Title: PALM3 Paralemmin 3 in Bos taurus

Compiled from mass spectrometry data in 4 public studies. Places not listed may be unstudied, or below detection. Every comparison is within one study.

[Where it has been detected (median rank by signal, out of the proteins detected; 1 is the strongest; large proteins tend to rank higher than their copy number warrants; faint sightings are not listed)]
4-6 cell embryo — #100 of 1600 (1 study)
embryo — #180 of 1700 (1 study)
8-12 cell embryo — #190 of 1600 (1 study)
kidney — #550 of 5200 (1 study)
oocytes — #520 of 840 (1 study)
blastocyst — #1100 of 2000 (1 study)

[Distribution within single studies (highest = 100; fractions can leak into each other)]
4-6 cell embryo 100, 8-12 cell embryo 64, blastocyst 12

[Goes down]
blastocyst vs 8-12 cell stage [pools of 4 in vivo-developed embryos from Holstein donor cows]: 20-fold (n=4)